**sec22 – Protein transport protein sec22, Schizosaccharomyces pombe**

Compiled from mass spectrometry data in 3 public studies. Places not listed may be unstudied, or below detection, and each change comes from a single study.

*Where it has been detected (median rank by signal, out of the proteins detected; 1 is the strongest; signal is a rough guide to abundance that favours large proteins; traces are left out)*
cultured cells; #1400 of 3000 (2 studies, 1400 to 1500)

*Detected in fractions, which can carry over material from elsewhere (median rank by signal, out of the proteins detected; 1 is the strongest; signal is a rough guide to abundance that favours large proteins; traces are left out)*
cultured cells, culture medium; #610 of 2800 (1 study)

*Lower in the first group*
culture medium of Schizosaccharomyces pombe cells grown in defined synthetic medium for 12 h; phosphate starvation for 12 h vs phosphate-replete medium: 2× (n=3)